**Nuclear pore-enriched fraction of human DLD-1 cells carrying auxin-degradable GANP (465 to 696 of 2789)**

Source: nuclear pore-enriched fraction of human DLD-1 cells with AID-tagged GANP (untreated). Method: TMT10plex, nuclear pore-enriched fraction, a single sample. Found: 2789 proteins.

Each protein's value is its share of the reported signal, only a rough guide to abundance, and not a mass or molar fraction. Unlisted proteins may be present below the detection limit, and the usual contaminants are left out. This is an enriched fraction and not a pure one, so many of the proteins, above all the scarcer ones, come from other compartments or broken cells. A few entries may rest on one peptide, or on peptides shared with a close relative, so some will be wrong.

| gene | protein name | amount (%) | usual location |
| --- | --- | --- | --- |
| PHF6 | PHD finger protein 6 | 0.038 | nucleus and nucleolus |
| LRRC59 | Leucine-rich repeat-containing protein 59 | 0.038 | microsome membrane and endoplasmic reticulum |
| EMG1 | Ribosomal RNA small subunit methyltransferase NEP1 | 0.037 | nucleus and nucleolus |
| BRD8 | Bromodomain-containing protein 8 | 0.037 | nucleus |
| MED17 | Mediator of RNA polymerase II transcription subunit 17 | 0.037 | nucleus |
| ZNF207 | BUB3-interacting and GLEBS motif-containing protein ZNF207 | 0.037 | nucleus and chromosome |
| PHF5A | PHD finger-like domain-containing protein 5A | 0.037 | nucleus |
| EIF4A3 | Eukaryotic initiation factor 4A-III | 0.037 | nucleus and cytoplasm |
| PLEKHA5 | Pleckstrin homology domain-containing family A member 5 | 0.037 | cytoplasm |
| MYL12B | Myosin regulatory light chain 12B | 0.037 |  |
| CTNND1 | Catenin delta-1 | 0.036 | cell junction and adherens junction |
| MTCL1 | Microtubule cross-linking factor 1 | 0.036 | lateral cell membrane and apical cell membrane |
| ITGB4 | Integrin beta-4 | 0.036 | cell membrane and cell junction |
| ACTG1 | Actin, cytoplasmic 2 | 0.036 | cytoplasm and cytoskeleton |
| RCL1 | RNA 3'-terminal phosphate cyclase-like protein | 0.036 | nucleus and nucleolus |
| TMOD3 | Tropomodulin-3 | 0.036 | cytoplasm and cytoskeleton |
| SUZ12 | Polycomb protein SUZ12 | 0.036 | nucleus |
| EED | Polycomb protein EED | 0.036 | nucleus and chromosome |
| BOP1 | Ribosome biogenesis protein BOP1 | 0.036 | nucleus and nucleolus |
| PHLDB2 | Pleckstrin homology-like domain family B member 2 | 0.035 | cytoplasm and cell cortex |
| RBBP5 | Retinoblastoma-binding protein 5 | 0.035 | nucleus |
| RBM19 | Probable RNA-binding protein 19 | 0.035 | nucleus and nucleolus |
| EIF2AK2 | Interferon-induced, double-stranded RNA-activated protein kinase | 0.035 | cytoplasm and nucleus |
| RSL1D1 | Ribosomal L1 domain-containing protein 1 | 0.035 | nucleus and nucleolus |
| HSPD1 | 60 kDa heat shock protein, mitochondrial | 0.035 | mitochondrion |
| RBPJ | Recombining binding protein suppressor of hairless | 0.035 | nucleus and cytoplasm |
| GLUD1 | Glutamate dehydrogenase 1, mitochondrial | 0.035 | mitochondrion and endoplasmic reticulum |
| UBAP2L | Ubiquitin-associated protein 2-like | 0.035 | nucleus and chromosome |
| ZC3HAV1 | Zinc finger CCCH-type antiviral protein 1 | 0.034 | cytoplasm and nucleus |
| ITGAV | Integrin alpha-V | 0.034 | cell membrane and cell junction |
| CBX3 | Chromobox protein homolog 3 | 0.034 | nucleus |
| CAPZA2 | F-actin-capping protein subunit alpha-2 | 0.034 |  |
| KDM2A | Lysine-specific demethylase 2A | 0.034 | nucleus and nucleoplasm |
| KDM5A | Lysine-specific demethylase 5A | 0.034 | nucleus and nucleolus |
| KIFC1 | Kinesin-like protein KIFC1 | 0.034 | nucleus and cytoplasm |
| EML4 | Echinoderm microtubule-associated protein-like 4 | 0.034 | cytoplasm and cytoskeleton |
| AIMP1 | Aminoacyl tRNA synthase complex-interacting multifunctional protein 1 | 0.034 | nucleus and cytoplasm |
| SMC2 | Structural maintenance of chromosomes protein 2 | 0.034 | nucleus and cytoplasm |
| ACTN4 | Alpha-actinin-4 | 0.034 | nucleus and cytoplasm |
| EPB41 | Protein 4.1 | 0.034 | cytoplasm and cytoskeleton |
| TOX4 | TOX high mobility group box family member 4 | 0.034 | nucleus and chromosome |
| PRKAR2A | cAMP-dependent protein kinase type II-alpha regulatory subunit | 0.034 | cytoplasm and cell membrane |
| DHX8 | ATP-dependent RNA helicase DHX8 | 0.034 | nucleus |
| AKAP2 | A-kinase anchor protein 2 | 0.034 |  |
| ATP5F1A | ATP synthase F(1) complex subunit alpha, mitochondrial | 0.033 | mitochondrion and cell membrane |
| WDR1 | WD repeat-containing protein 1 | 0.033 | cytoplasm and cytoskeleton |
| SLC25A3 | Solute carrier family 25 member 3 | 0.033 | mitochondrion |
| DDX47 | Probable ATP-dependent RNA helicase DDX47 | 0.033 | nucleus and nucleolus |
| PPWD1 | Peptidylprolyl isomerase domain and WD repeat-containing protein 1 | 0.033 | nucleus |
| QARS1 | Glutamine--tRNA ligase | 0.033 | cytoplasm and cytosol |
| POLR2A | DNA-directed RNA polymerase II subunit RPB1 | 0.033 |  |
| SRSF10 | Serine/arginine-rich splicing factor 10 | 0.033 | nucleus and cytoplasm |
| CSRP2 | Cysteine and glycine-rich protein 2 | 0.033 | nucleus |
| RBM6 | RNA-binding protein 6 | 0.033 | nucleus |
| ITPR3 | Inositol 1,4,5-trisphosphate-gated calcium channel ITPR3 | 0.032 | endoplasmic reticulum and cytoplasmic vesicle |
| DLG1 | Disks large homolog 1 | 0.032 | cell membrane and basolateral cell membrane |
| STAG1 | Cohesin subunit SA-1 | 0.032 | nucleus and chromosome |
| RDX | Radixin | 0.032 | cell membrane and cytoplasm |
| ZC3HC1 | Zinc finger C3HC-type protein 1 | 0.032 | nucleus |
| SF3A3 | Splicing factor 3A subunit 3 | 0.032 | nucleus |
| MRTO4 | mRNA turnover protein 4 homolog | 0.032 | nucleus and nucleolus |
| GNL3 | Guanine nucleotide-binding protein-like 3 | 0.032 | nucleus and nucleolus |
| DNAJA3 | DnaJ homolog subfamily A member 3, mitochondrial | 0.032 | mitochondrion and cytoplasm |
| VRK2 | Serine/threonine-protein kinase VRK2 | 0.032 | cytoplasm and endoplasmic reticulum |
| CWC22 | Pre-mRNA-splicing factor CWC22 homolog | 0.032 | nucleus |
| SMARCA2 | SWI/SNF-related matrix-associated actin-dependent regulator of chromatin subfamily A member 2 | 0.032 | nucleus |
| IMMT | MICOS complex subunit MIC60 | 0.032 | mitochondrion |
| APOBEC3B | DNA dC->dU-editing enzyme APOBEC-3B | 0.031 | nucleus |
| KDM1B | Lysine-specific histone demethylase 2 | 0.031 | nucleus and chromosome |
| AIFM1 | Apoptosis-inducing factor 1, mitochondrial | 0.031 | mitochondrion and cytoplasm |
| HSP90B1 | Endoplasmin | 0.031 | endoplasmic reticulum and sarcoplasmic reticulum lumen |
| EXOSC8 | Exosome complex component RRP43 | 0.031 | cytoplasm and nucleus |
| DLG5 | Disks large homolog 5 | 0.031 | cell junction and cell membrane |
| PWP1 | Periodic tryptophan protein 1 homolog | 0.031 | nucleus and nucleolus |
| SUMO1 | Small ubiquitin-related modifier 1 | 0.031 | nucleus and cytoplasm |
| PPIH | Peptidyl-prolyl cis-trans isomerase H | 0.031 | nucleus and cytoplasm |
| NCOA5 | Nuclear receptor coactivator 5 | 0.031 | nucleus |
| GLYR1 | Cytokine-like nuclear factor N-PAC | 0.031 | nucleus and chromosome |
| PCBP1 | Poly(rC)-binding protein 1 | 0.031 | nucleus and cytoplasm |
| SRSF1 | Serine/arginine-rich splicing factor 1 | 0.031 | cytoplasm and nucleus |
| RPA1 | Replication protein A 70 kDa DNA-binding subunit | 0.031 | nucleus and pml body |
| SMC4 | Structural maintenance of chromosomes protein 4 | 0.03 | nucleus and cytoplasm |
| DMAP1 | DNA methyltransferase 1-associated protein 1 | 0.03 | nucleus and cytoplasm |
| DRG1 | Developmentally-regulated GTP-binding protein 1 | 0.03 | nucleus and cytoplasm |
| KIF20B | Kinesin-like protein KIF20B | 0.03 | nucleus and cytoplasm |
| DARS1 | Aspartate--tRNA ligase, cytoplasmic | 0.03 | cytoplasm and cytosol |
| CHD8 | Chromodomain-helicase-DNA-binding protein 8 | 0.03 | nucleus |
| EXOSC7 | Exosome complex component RRP42 | 0.03 | nucleus and nucleolus |
| TAF5 | Transcription initiation factor TFIID subunit 5 | 0.03 | nucleus |
| ARHGAP32 | Rho GTPase-activating protein 32 | 0.029 | postsynaptic density and cell projection |
| TGFBI | Transforming growth factor-beta-induced protein ig-h3 | 0.029 | secreted and extracellular space |
| PES1 | Pescadillo homolog | 0.029 | nucleus and nucleolus |
| SMARCD1 | SWI/SNF-related matrix-associated actin-dependent regulator of chromatin subfamily D member 1 | 0.029 | nucleus |
| SETD1A | Histone-lysine N-methyltransferase SETD1A | 0.029 | nucleus and chromosome |
| DDX27 | Probable ATP-dependent RNA helicase DDX27 | 0.029 |  |
| PKP3 | Plakophilin-3 | 0.029 | nucleus and cell junction |
| MYBBP1A | Myb-binding protein 1A | 0.029 | cytoplasm and nucleus |
| SEPTIN8 | Septin-8 | 0.029 | cytoplasm and cytoskeleton |
| EPS8 | Epidermal growth factor receptor kinase substrate 8 | 0.029 | cytoplasm and cell cortex |
| SEC13 | Protein SEC13 homolog | 0.029 | cytoplasmic vesicle and copii-coated vesicle membrane |
| RRP8 | Ribosomal RNA-processing protein 8 | 0.029 | nucleus and nucleolus |
| CPSF4 | Cleavage and polyadenylation specificity factor subunit 4 | 0.029 | nucleus |
| MCM3AP | Germinal-center associated nuclear protein | 0.029 | nucleus and nuclear pore complex |
| NSD2 | Histone-lysine N-methyltransferase NSD2 | 0.029 | nucleus and chromosome |
| NFRKB | Nuclear factor related to kappa-B-binding protein | 0.029 | nucleus |
| RSBN1L | Lysine-specific demethylase RSBN1L | 0.029 | nucleus |
| FLII | Protein flightless-1 homolog | 0.029 | nucleus and cytoplasm |
| RPN1 | Dolichyl-diphosphooligosaccharide--protein glycosyltransferase subunit 1 | 0.028 | endoplasmic reticulum and melanosome |
| CDC42BPA | Serine/threonine-protein kinase MRCK alpha | 0.028 | cytoplasm and cell projection |
| MED13 | Mediator of RNA polymerase II transcription subunit 13 | 0.028 | nucleus |
| TMEM209 | Transmembrane protein 209 | 0.028 | membrane and nucleus |
| CCN1 | CCN family member 1 | 0.028 | secreted |
| NELFE | Negative elongation factor E | 0.028 | nucleus and chromosome |
| MED16 | Mediator of RNA polymerase II transcription subunit 16 | 0.028 | nucleus |
| PRPF38A | Pre-mRNA-splicing factor 38A | 0.028 | nucleus |
| RFC2 | Replication factor C subunit 2 | 0.028 | nucleus |
| MIDEAS | Mitotic deacetylase-associated SANT domain protein | 0.028 | nucleus |
| SNRPA | U1 small nuclear ribonucleoprotein A | 0.028 | nucleus |
| CHD3 | Chromodomain-helicase-DNA-binding protein 3 | 0.028 | nucleus and pml body |
| CARMIL1 | F-actin-uncapping protein LRRC16A | 0.028 | cytoplasm and cytoskeleton |
| GRWD1 | Glutamate-rich WD repeat-containing protein 1 | 0.028 | nucleus and nucleolus |
| DCTN1 | Dynactin subunit 1 | 0.028 | cytoplasm and cytoskeleton |
| CCN2 | CCN family member 2 | 0.028 | secreted and extracellular space |
| GTF2I | General transcription factor II-I | 0.028 | cytoplasm and nucleus |
| HSPA9 | Stress-70 protein, mitochondrial | 0.027 | mitochondrion and nucleus |
| ERCC2 | General transcription and DNA repair factor IIH helicase subunit XPD | 0.027 | nucleus and cytoplasm |
| EIF2S1 | Eukaryotic translation initiation factor 2 subunit 1 | 0.027 | cytoplasm and stress granule |
| TAF1 | Transcription initiation factor TFIID subunit 1 | 0.027 | nucleus |
| CHAF1A | Chromatin assembly factor 1 subunit A | 0.027 | nucleus |
| MLLT3 | Protein AF-9 | 0.027 | nucleus and chromosome |
| SF1 | Splicing factor 1 | 0.027 | nucleus |
| TLK1 | Serine/threonine-protein kinase tousled-like 1 | 0.027 | nucleus |
| GPATCH8 | G patch domain-containing protein 8 | 0.027 |  |
| POLR1G | DNA-directed RNA polymerase I subunit RPA34 | 0.027 | nucleus and nucleolus |
| TRA2B | Transformer-2 protein homolog beta | 0.026 | nucleus |
| SRSF7 | Serine/arginine-rich splicing factor 7 | 0.026 | nucleus and cytoplasm |
| TASOR2 | Protein TASOR 2 | 0.026 |  |
| CSRP1 | Cysteine and glycine-rich protein 1 | 0.026 | nucleus |
| PRRC2C | Protein PRRC2C | 0.026 | cytoplasm and stress granule |
| GTF3C5 | General transcription factor 3C polypeptide 5 | 0.026 | nucleus |
| FTSJ3 | pre-rRNA 2'-O-ribose RNA methyltransferase FTSJ3 | 0.026 | nucleus and nucleolus |
| TAF4 | Transcription initiation factor TFIID subunit 4 | 0.026 | nucleus |
| CANX | Calnexin | 0.026 | endoplasmic reticulum and mitochondrion |
| CWC15 | Spliceosome-associated protein CWC15 homolog | 0.026 | nucleus |
| ZNF592 | Zinc finger protein 592 | 0.025 | nucleus |
| TMA16 | Translation machinery-associated protein 16 | 0.025 | nucleus |
| AFF4 | AF4/FMR2 family member 4 | 0.025 | nucleus and chromosome |
| DNAJA2 | DnaJ homolog subfamily A member 2 | 0.025 | membrane |
| CEP170B | Centrosomal protein of 170 kDa protein B | 0.025 | cytoplasm and cytoskeleton |
| CDH1 | Cadherin-1 | 0.025 | cell junction and adherens junction |
| PLS1 | Plastin-1 | 0.025 | cytoplasm and cell projection |
| RPL23 | Large ribosomal subunit protein uL14 | 0.025 | cytoplasm |
| CHD2 | Chromodomain-helicase-DNA-binding protein 2 | 0.025 | nucleus |
| ATP1A1 | Sodium/potassium-transporting ATPase subunit alpha-1 | 0.025 | cell membrane and basolateral cell membrane |
| RBM15B | Putative RNA-binding protein 15B | 0.025 | nucleus and nucleoplasm |
| CACTIN | Splicing factor Cactin | 0.025 | nucleus and cytoplasm |
| SKP1 | S-phase kinase-associated protein 1 | 0.025 |  |
| PPIL2 | RING-type E3 ubiquitin-protein ligase PPIL2 | 0.025 | nucleus |
| RSRC2 | Arginine/serine-rich coiled-coil protein 2 | 0.025 |  |
| SNRPC | U1 small nuclear ribonucleoprotein C | 0.025 | nucleus |
| SLU7 | Pre-mRNA-splicing factor SLU7 | 0.025 | nucleus and cytoplasm |
| CRAT | Carnitine O-acetyltransferase | 0.025 | endoplasmic reticulum and peroxisome |
| PDLIM5 | PDZ and LIM domain protein 5 | 0.025 | postsynaptic density and presynapse |
| NSRP1 | Nuclear speckle splicing regulatory protein 1 | 0.025 | nucleus |
| RPL11 | Large ribosomal subunit protein uL5 | 0.025 | nucleus and nucleolus |
| PAFAH1B1 | Platelet-activating factor acetylhydrolase IB subunit beta | 0.025 | cytoplasm and cytoskeleton |
| NHS | Actin remodeling regulator NHS | 0.025 | apical cell membrane and cell projection |
| ATP2A2 | Sarcoplasmic/endoplasmic reticulum calcium ATPase 2 | 0.024 | endoplasmic reticulum and sarcoplasmic reticulum membrane |
| RPS2 | Small ribosomal subunit protein uS5 | 0.024 | cytoplasm and nucleus |
| RTF1 | RNA polymerase-associated protein RTF1 homolog | 0.024 | nucleus and nucleoplasm |
| DCAF13 | DDB1- and CUL4-associated factor 13 | 0.024 | nucleus and nucleolus |
| MARK2 | Serine/threonine-protein kinase MARK2 | 0.024 | cell membrane and cytoplasm |
| FNBP4 | Formin-binding protein 4 | 0.024 |  |
| PLEKHA6 | Pleckstrin homology domain-containing family A member 6 | 0.024 |  |
| CHAF1B | Chromatin assembly factor 1 subunit B | 0.024 | nucleus and cytoplasm |
| YEATS2 | YEATS domain-containing protein 2 | 0.024 | nucleus |
| PAF1 | RNA polymerase II-associated factor 1 homolog | 0.024 | nucleus |
| EZH2 | Histone-lysine N-methyltransferase EZH2 | 0.024 | nucleus |
| EPB41L2 | Band 4.1-like protein 2 | 0.024 | cytoplasm and cytoskeleton |
| ACLY | ATP-citrate synthase | 0.024 | cytoplasm and cytosol |
| UTP20 | Small subunit processome component 20 homolog | 0.024 | nucleus and nucleolus |
| DNAJA1 | DnaJ homolog subfamily A member 1 | 0.024 | membrane and cytoplasm |
| RBM22 | Pre-mRNA-splicing factor RBM22 | 0.024 | nucleus and cytoplasm |
| NOL10 | Nucleolar protein 10 | 0.024 | nucleus and nucleolus |
| MYOF | Myoferlin | 0.024 | cell membrane and nucleus |
| SUN1 | SUN domain-containing protein 1 | 0.023 | nucleus |
| BRCA1 | Breast cancer type 1 susceptibility protein | 0.023 | nucleus and chromosome |
| MAK16 | Protein MAK16 homolog | 0.023 | nucleus and nucleolus |
| MYO5C | Unconventional myosin-Vc | 0.023 |  |
| CRNKL1 | Crooked neck-like protein 1 | 0.023 | nucleus |
| CD2BP2 | CD2 antigen cytoplasmic tail-binding protein 2 | 0.023 | cytoplasm and nucleus |
| PTPN2 | Tyrosine-protein phosphatase non-receptor type 2 | 0.023 | endoplasmic reticulum and nucleus |
| BRD4 | Bromodomain-containing protein 4 | 0.023 | nucleus and chromosome |
| ORC2 | Origin recognition complex subunit 2 | 0.023 | nucleus |
| RBM8A | RNA-binding protein 8A | 0.023 | nucleus and cytoplasm |
| PRDX1 | Peroxiredoxin-1 | 0.023 | cytoplasm and melanosome |
| HMMR | Hyaluronan mediated motility receptor | 0.023 | cell surface and cytoplasm |
| VAPA | Vesicle-associated membrane protein-associated protein A | 0.023 | endoplasmic reticulum and cell membrane |
| POLR2B | DNA-directed RNA polymerase II subunit RPB2 | 0.023 | nucleus |
| RBM33 | RNA-binding protein 33 | 0.023 | nucleus and cytoplasm |
| PTPN13 | Tyrosine-protein phosphatase non-receptor type 13 | 0.023 | cytoplasm and cytoskeleton |
| SIPA1L3 | Signal-induced proliferation-associated 1-like protein 3 | 0.023 | apical cell membrane |
| EXOSC2 | Exosome complex component RRP4 | 0.023 | cytoplasm and nucleus |
| SNRNP27 | U4/U6.U5 small nuclear ribonucleoprotein 27 kDa protein | 0.023 | nucleus |
| UBP1 | Upstream-binding protein 1 | 0.023 | nucleus |
| KAT7 | Histone acetyltransferase KAT7 | 0.023 | nucleus and chromosome |
| FAM83H | Protein FAM83H | 0.023 | cytoplasm and cytoskeleton |
| CEP170 | Centrosomal protein of 170 kDa | 0.023 | cytoplasm and cytoskeleton |
| TENT4B | Terminal nucleotidyltransferase 4B | 0.023 | nucleus and nucleolus |
| PIN4 | Peptidyl-prolyl cis-trans isomerase NIMA-interacting 4 | 0.023 | nucleus and nucleolus |
| MPP7 | MAGUK p55 subfamily member 7 | 0.022 | membrane and lateral cell membrane |
| HP1BP3 | Heterochromatin protein 1-binding protein 3 | 0.022 | nucleus and chromosome |
| SRSF6 | Serine/arginine-rich splicing factor 6 | 0.022 | nucleus |
| SNRPB2 | U2 small nuclear ribonucleoprotein B'' | 0.022 | nucleus |
| DAZAP1 | DAZ-associated protein 1 | 0.022 | cytoplasm and nucleus |
| AP2B1 | AP-2 complex subunit beta | 0.022 | cell membrane and membrane |
| RUNX2 | Runt-related transcription factor 2 | 0.022 | nucleus and cytoplasm |
| ZBTB7B | Zinc finger and BTB domain-containing protein 7B | 0.022 | nucleus |
| THYN1 | Thymocyte nuclear protein 1 | 0.022 | nucleus |
| NUP210 | Nuclear pore membrane glycoprotein 210 | 0.022 | nucleus and nuclear pore complex |
| GTF2H1 | General transcription factor IIH subunit 1 | 0.022 | nucleus |
| CTNNB1 | Catenin beta-1 | 0.022 | cytoplasm and nucleus |
| ZNF318 | Zinc finger protein 318 | 0.022 | nucleus |
| SON | Protein SON | 0.022 | nucleus |
| POLR1F | DNA-directed RNA polymerase I subunit RPA43 | 0.021 | nucleus and nucleolus |
| ARID1B | AT-rich interactive domain-containing protein 1B | 0.021 | nucleus |
| DNTTIP2 | Deoxynucleotidyltransferase terminal-interacting protein 2 | 0.021 | nucleus and nucleolus |
| CDC73 | Parafibromin | 0.021 | nucleus |
| LRWD1 | Leucine-rich repeat and WD repeat-containing protein 1 | 0.021 | nucleus and chromosome |
| UTP25 | U3 small nucleolar RNA-associated protein 25 homolog | 0.021 | nucleus and nucleolus |
| PINX1 | PIN2/TERF1-interacting telomerase inhibitor 1 | 0.021 | nucleus and nucleolus |
| NSMCE2 | E3 SUMO-protein ligase NSE2 | 0.021 | nucleus and chromosome |